== Glu-Ser ==

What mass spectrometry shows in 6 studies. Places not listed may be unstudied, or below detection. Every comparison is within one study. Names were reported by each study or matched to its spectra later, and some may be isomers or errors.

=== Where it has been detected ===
liver (Homo sapiens); 1 study
jejunum lumen (Homo sapiens); 1 study
intestinal lumen (Homo sapiens); 1 study
stool (Homo sapiens); 1 study
A549 cells (Homo sapiens); 1 study
A549 cells (Homo sapiens with Rickettsia parkeri); 1 study
lung airways (Mus musculus); 1 study
cecal contents (Mus musculus); 1 study
cecal contents (Mus musculus with Eggerthella lenta); 1 study
large intestine contents (Mus musculus); 1 study
large intestine contents (Mus musculus with Eggerthella lenta); 1 study
small intestine contents (Mus musculus); 1 study
small intestine contents (Mus musculus with Eggerthella lenta); 1 study

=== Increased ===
house dust mite sensitization vs saline, filtered air, in microdissected lung airways of adult female BALB/c mice: 27× (n=8)
house dust mite sensitization vs saline, filtered air, in microdissected lung airways of adult male BALB/c mice: 9.3× (n=8)